**Homo sapiens RASGRP3, Ras guanyl-releasing protein 3**

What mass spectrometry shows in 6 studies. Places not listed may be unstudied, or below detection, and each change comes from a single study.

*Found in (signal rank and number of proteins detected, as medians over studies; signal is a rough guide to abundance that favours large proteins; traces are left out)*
* endothelial colony forming cells [no. 3700 of 8300 (1 study)]
* dermal microvascular endothelial cells [no. 4200 of 6500 (1 study)]
* MEL202 R625G-DEG cells [no. 5000 of 7900 (1 study)]

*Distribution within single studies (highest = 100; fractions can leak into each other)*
* MN-60 cells 100, COG-LL-356h cells 66, CCRF-SB cells 63, COG-LL-355h cells 21, down to HPB-ALL cells 5

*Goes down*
* in vitro polarized macrophages derived from blood monocytes of healthy donors; M1 polarization (LPS + IFN-gamma) vs M2 polarization (IL-4 + IL-13): 3.4× (n=3)

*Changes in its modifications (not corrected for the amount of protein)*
* T632 phosphorylation (Q8IV61): human SU-DHL-4 cells; additional 10% serum (10 min) vs untreated: 1.8× higher (n=4)